# Chlamydomonas reinhardtii CHLRE_01g039500v5 Nephrocystin 3-like N-terminal domain-containing protein

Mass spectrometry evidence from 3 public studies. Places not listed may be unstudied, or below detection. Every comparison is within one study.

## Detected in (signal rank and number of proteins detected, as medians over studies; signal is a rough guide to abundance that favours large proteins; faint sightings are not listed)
• cultured cells	rank 7100 of 11000 (1 study)

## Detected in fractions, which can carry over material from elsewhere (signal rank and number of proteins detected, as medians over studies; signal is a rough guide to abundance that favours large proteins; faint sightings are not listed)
• cultured cells, cilia	rank 37 of 820 (1 study)
• cilia	rank 200 of 1100 (1 study)